## TSPYL1 (Testis-specific Y-encoded-like protein 1), Homo sapiens (entries 1 to 194 of 388)

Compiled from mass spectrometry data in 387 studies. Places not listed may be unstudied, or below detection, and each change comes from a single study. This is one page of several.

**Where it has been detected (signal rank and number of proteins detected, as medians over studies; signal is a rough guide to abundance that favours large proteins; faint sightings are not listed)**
• RCC4 cells [#180 of 6300 (1 study)]
• PANC-1 and stellate cell co-culture [#150 of 2200 (1 study)]
• cultured cancer cells [#620 of 8300 (1 study)]
• SKOV3-IP1 cells [#810 of 6300 (1 study)]
• bone marrow mesenchymal progenitor cells [#750 of 3500 (1 study)]
• glioma stem cells [#1500 of 7000 (1 study)]
• HEK293 Flp-In cells [#1700 of 8400 (1 study)]
• OPM-2 cells [#1700 of 8100 (1 study)]
• keratinocytes [#1200 of 4100 (2 studies, 620 to 1800)]
• KYSE-270 cells [#1800 of 8300 (1 study)]
• brain organoids (Homo sapiens with Oropouche virus) [#1500 of 5200 (1 study)]
• myotubes [#1700 of 4800 (1 study)]
• fibroblasts (Homo sapiens with Human betaherpesvirus 5) [#2300 of 6900 (1 study)]
• colon cancer cells [#2200 of 6100 (1 study)]
• SiHa cells (Homo sapiens with Human papillomavirus type 16) [#1800 of 3900 (1 study)]
• NCI-H660 cells [#2800 of 9500 (1 study)]
• NCI-H2030 cells [#2200 of 5600 (2 studies, 2100 to 2200)]
• MD55A3 cells [#2600 of 7700 (1 study)]
• skin fibroblasts [#2200 of 5700 (3 studies, 1400 to 3200)]
• pericytes [#2400 of 6500 (1 study)]
• HFF-1 cells (Homo sapiens with Human betaherpesvirus 5) [#2100 of 5100 (1 study)]
• SNU-423 cells [#2500 of 6600 (1 study)]
• K029A cells [#2400 of 6300 (1 study)]
• 22Rv1 cells [#2200 of 5400 (2 studies, 1600 to 2900)]
• Ishikawa cells [#2200 of 5400 (2 studies, 1800 to 2700)]
• MCF7 and T47D cells [#2700 of 7400 (1 study)]
• LNCaP cells [#2500 of 6400 (4 studies, 2300 to 3300)]
• PEO1 cells [#2500 of 6300 (1 study)]
• LP-1 cells [#2800 of 8100 (1 study)]
• Flp-In 293 cells [#2800 of 7700 (1 study)]
• ovarian tumor [#2700 of 7300 (1 study)]
• H1299 cells [#2800 of 7300 (3 studies, 2500 to 4700)]
• iPSC-derived neurons [#2400 of 5600 (2 studies, 920 to 3900)]
• dermal fibroblasts [#2500 of 6100 (2 studies, 1800 to 3300)]
• pericytes (Homo sapiens with Human immunodeficiency virus 1 with Severe acute respiratory syndrome coronavirus 2) [#2700 of 6500 (1 study)]
• hTERT RPE-1 cells [#3000 of 7800 (2 studies, 2400 to 3700)]
• cancer cell lines [#2900 of 7300 (1 study)]
• prostate cancer cells [#2900 of 7100 (3 studies, 1000 to 3400)]
• pericytes (Homo sapiens with Severe acute respiratory syndrome coronavirus 2) [#2800 of 6500 (1 study)]
• KMS-34 cells [#2400 of 4700 (1 study)]
• RPTEC/TERT1 cells [#2200 of 4000 (1 study)]
• 1321N1 cells [#3600 of 11000 (1 study)]
• cultured breast cell line [#2900 of 6900 (1 study)]
• cortical organoids [#2500 of 4900 (1 study)]
• OV231 cells [#3000 of 7200 (1 study)]
• SU.86.86 cells [#3200 of 7900 (1 study)]
• KM12L4a cells [#2700 of 5600 (1 study)]
• LNCaP AI cells [#3000 of 6700 (1 study)]
• HFFF-TERT fibroblasts (Homo sapiens with human cytomegalovirus) [#2800 of 5800 (1 study)]
• C-28/I2 cells [#2300 of 3800 (1 study)]
• PC-3 cells [#3300 of 8300 (2 studies, 2800 to 3800)]
• T-REx-293 cells [#3500 of 8900 (1 study)]
• OECM-1 cells [#3000 of 6700 (1 study)]
• BLM cells [#3300 of 7700 (1 study)]
• hESC-derived organoids [#3100 of 7200 (1 study)]
• HEK293T cells [#3000 of 6400 (21 studies, middle half 2400 to 3400)]
• LPS141 cells [#3100 of 6600 (1 study)]
• A431 cells [#3400 of 8000 (2 studies, 2200 to 4600)]
• KBM-7 cells [#3300 of 7500 (1 study)]
• SW1463 cells [#3600 of 8600 (1 study)]
• NCI-H838 cells [#2200 of 3100 (1 study)]
• fibroblasts [#3300 of 7200 (2 studies, 2600 to 3900)]
• HT-1080 cells [#3700 of 8900 (1 study)]
• RKO cells [#3300 of 7000 (5 studies, 2500 to 4200)]
• DU145 cells [#3100 of 6200 (2 studies, 2700 to 3500)]
• MCF-7 cells [#3200 of 6600 (14 studies, middle half 2600 to 3800)]
• SaOS-2 cells [#3300 of 7000 (1 study)]
• Flp-In T-REx 293 cells [#3600 of 8300 (1 study)]
• HEK293 cells [#3300 of 7100 (28 studies, middle half 2600 to 4000)]
• cerebral organoids [#3500 of 7800 (1 study)]
• SK-MEL-28 cells [#4200 of 11000 (1 study)]
• N/TERT keratinocytes [#2700 of 4700 (1 study)]
• ovarian clear cell carcinoma cells [#3100 of 6100 (1 study)]
• HCT116 cells [#3300 of 6700 (16 studies, middle half 2700 to 3700)]
• A375 cells [#3600 of 8000 (3 studies, 3200 to 4300)]
• U-87 MG cells [#3600 of 7900 (2 studies, 2800 to 4400)]
• HFFF2 cells (Homo sapiens with Human betaherpesvirus 5) [#3400 of 6800 (1 study)]
• A549-ACE2 cells [#3000 of 5400 (2 studies, 2500 to 3500)]
• GP2d cells [#3200 of 6200 (1 study)]
• cardiac fibroblasts [#2600 of 3900 (1 study)]
• N/TERT-1 keratinocytes [#3400 of 6900 (1 study)]
• MelJuSo cells [#3400 of 6700 (1 study)]
• A549 cells (Homo sapiens with Human adenovirus C serotype 5) [#3100 of 5600 (1 study)]
• OKF6/TERT1 cells [#2700 of 4100 (1 study)]
• LM2 cells [#3600 of 7400 (1 study)]
• SW480 cells [#3400 of 6700 (6 studies, 3300 to 4100)]
• TIG-3 cells [#3400 of 6700 (1 study)]
• HFFF-TERT fibroblasts (Homo sapiens with Human betaherpesvirus 5) [#3500 of 7000 (2 studies, 2900 to 4200)]
• tumor pericytes [#3200 of 5600 (1 study)]
• EBC-1 cells [#3600 of 7100 (1 study)]
• fibroblasts (Homo sapiens with human cytomegalovirus) [#3500 of 6600 (1 study)]
• Hep3B2.1-7 cells [#3500 of 6600 (1 study)]
• HaCaT cells [#3900 of 8400 (3 studies, 3700 to 5600)]
• colorectal tumor [#4300 of 10000 (1 study)]
• BT-20 cells [#3900 of 8100 (1 study)]
• HFF-1 cells [#3700 of 7200 (2 studies, 2200 to 5200)]
• organotypic epidermis [#3600 of 6700 (1 study)]
• AGS cells [#3500 of 6500 (2 studies, 3300 to 3700)]
• HepG2 cells [#3900 of 7800 (11 studies, middle half 3200 to 4700)]
• Calu-3 cells [#3800 of 7400 (2 studies, 3700 to 3900)]
• articular chondrocytes [#3800 of 7200 (1 study)]
• SW620 cells [#3600 of 6800 (3 studies, 570 to 4500)]
• BT-549 cells [#3800 of 7200 (2 studies, 3400 to 4200)]
• TT cells [#4000 of 8100 (1 study)]
• OV81.2 cells [#3800 of 7200 (1 study)]
• umbilical vein endothelial cells [#3600 of 6500 (1 study)]
• HAP1 cells [#3900 of 7400 (6 studies, 2500 to 4700)]
• VL-17A cells [#3500 of 6100 (1 study)]
• QBI-293 cells [#3800 of 7000 (1 study)]
• lung adenocarcinoma cells [#3800 of 7100 (2 studies, 2000 to 5600)]
• PSN1 cells [#4300 of 8900 (1 study)]
• A549-ACE2 cells (Homo sapiens with Severe acute respiratory syndrome-related coronavirus) [#3400 of 5700 (1 study)]
• cholangiocytes [#3900 of 7500 (1 study)]
• mesenchymal stem cells [#3800 of 7200 (2 studies, 2800 to 4900)]
• OCI-Ly1 cells [#4000 of 7900 (1 study)]
• BJ-5ta cells [#3700 of 6400 (1 study)]
• HMy2.C1R cells [#4000 of 7700 (1 study)]
• A549 cells [#4000 of 7500 (14 studies, middle half 3600 to 4300)]
• gastric cancer cell lines [#4000 of 7500 (1 study)]
• dental pulp stem cells [#3000 of 4400 (1 study)]
• memory T cells [#3400 of 5500 (1 study)]
• IMR-90 cells [#4000 of 7500 (1 study)]
• adrenal gland [#3700 of 6300 (1 study)]
• AC16 cells [#3800 of 6500 (2 studies, 3200 to 4300)]
• A549-ACE2 cells (Homo sapiens with Severe acute respiratory syndrome coronavirus 2) [#3500 of 5700 (1 study)]
• foreskin fibroblasts [#4000 of 7200 (1 study)]
• MIA PaCa-2 cells [#3700 of 6100 (5 studies, 1700 to 3800)]
• OE33 cells [#3500 of 5500 (1 study)]
• 1BR3-hTERT cells [#4000 of 7400 (1 study)]
• lymphoma cell lines [#4500 of 9100 (1 study)]
• T47D cells [#3900 of 6900 (1 study)]
• iPSC-derived endothelial cells [#3900 of 6700 (1 study)]
• ES-2 cells [#3300 of 4800 (1 study)]
• MRC-5 cells [#3700 of 5900 (1 study)]
• HT-29 cells [#4400 of 8300 (4 studies, 3100 to 5700)]
• embryoid bodies [#4100 of 7200 (1 study)]
• SNU-C5 cells [#4300 of 8000 (1 study)]
• Huh7 cells [#4100 of 7400 (7 studies, 1800 to 4700)]
• NCI-H929 cells [#4500 of 8500 (1 study)]
• HMC3 cells [#4400 of 8100 (2 studies, 3900 to 4800)]
• induced pluripotent stem cells [#4300 of 7800 (11 studies, middle half 3700 to 4900)]
• Calu-3 cells (Homo sapiens with Severe acute respiratory syndrome coronavirus 2) [#4200 of 7400 (3 studies, 4000 to 4800)]
• SK-MEL-147 cells [#4400 of 8000 (1 study)]
• MRC-5 cells (Homo sapiens with Simian adenovirus Y25 with Severe acute respiratory syndrome coronavirus 2) [#3800 of 5900 (1 study)]
• MDA-MB-231 cells [#4200 of 7300 (8 studies, middle half 3500 to 5600)]
• trophectoderm-like cells [#4600 of 8600 (1 study)]
• RC-K8 cells [#4300 of 7800 (1 study)]
• SNU-C5 cells (Homo sapiens with Escherichia coli) [#4700 of 9100 (1 study)]
• SW1990 cells [#4100 of 7000 (1 study)]
• induced neurons [#4300 of 7600 (3 studies, 2800 to 5900)]
• renal proximal tubular epithelial cells (Homo sapiens with BK polyomavirus) [#4300 of 7500 (1 study)]
• cervical squamous cell carcinoma cells [#3900 of 6300 (1 study)]
• U2OS cells [#4300 of 7600 (7 studies, 3100 to 5600)]
• renal proximal tubular epithelial cells [#4300 of 7500 (1 study)]
• SCaBER cells [#3700 of 5400 (1 study)]
• head and neck squamous cell carcinoma tumor [#4800 of 9200 (1 study)]
• LX-2 cells [#4300 of 7300 (2 studies, 4000 to 4600)]
• COR-L24 cells [#4700 of 8500 (1 study)]
• soleus muscle [#3900 of 5800 (1 study)]
• OVCAR-3 cells [#4800 of 8700 (2 studies, 3700 to 5900)]
• urothelial cells (Homo sapiens with BK polyomavirus) [#4500 of 7500 (1 study)]
• glioblastoma cells [#4400 of 7200 (3 studies, 2200 to 5700)]
• urothelial cells [#4500 of 7500 (1 study)]
• DKFZ-BT40 cells [#3900 of 5600 (1 study)]
• Huh7 cells (Homo sapiens with MERS coronavirus) [#4300 of 6900 (1 study)]
• MCF10A cells [#4400 of 7400 (3 studies, 3200 to 4800)]
• TEX cells [#4200 of 6800 (1 study)]
• ARPE-19 cells [#4700 of 8300 (1 study)]
• NCI-H1568 cells [#4400 of 7200 (1 study)]
• Caco-2 cells [#4500 of 7400 (1 study)]
• HaCaT cells (Homo sapiens with Human alphaherpesvirus 1) [#4000 of 5800 (1 study)]
• SUM159PT cells [#4500 of 7200 (1 study)]
• lung [#5200 of 9800 (2 studies, 5100 to 5300)]
• KM12 cells [#4300 of 6700 (1 study)]
• Panc-1 cells [#4000 of 5900 (5 studies, 110 to 4500)]
• DLD-1 cells [#4300 of 6600 (5 studies, 1800 to 4500)]
• iPSC-derived neuronal cells [#4600 of 7600 (1 study)]
• bone marrow mesenchymal stem cells [#4500 of 7100 (1 study)]
• Caco-2 cells (Homo sapiens with Severe acute respiratory syndrome coronavirus 2) [#4600 of 7400 (1 study)]
• U937 cells [#4600 of 7300 (1 study)]
• pancreatic cancer cells [#4200 of 6300 (3 studies, 1400 to 4500)]
• K562 cells [#4700 of 7700 (7 studies, 860 to 5200)]
• HUVEC [#4700 of 7700 (2 studies, 3900 to 5500)]
• Jurkat cells [#4700 of 7500 (6 studies, 2900 to 5700)]
• melanoma [#4700 of 7400 (2 studies)]
• MEG-01 cells [#4600 of 7300 (2 studies, 4300 to 5000)]
• Ramos cells [#4500 of 6800 (1 study)]
• LS1034 cells [#4900 of 7900 (1 study)]
• SK-MEL-2 cells [#5000 of 8000 (1 study)]
• HFFF2 cells [#4600 of 6700 (1 study)]
• iPSC-derived neural cells [#5100 of 8300 (1 study)]
• kidney tubular epithelial cells [#5400 of 9200 (1 study)]
• BT-474 cells [#5000 of 8000 (2 studies, 4100 to 6000)]
• NCI-H1975 cells [#5000 of 7900 (1 study)]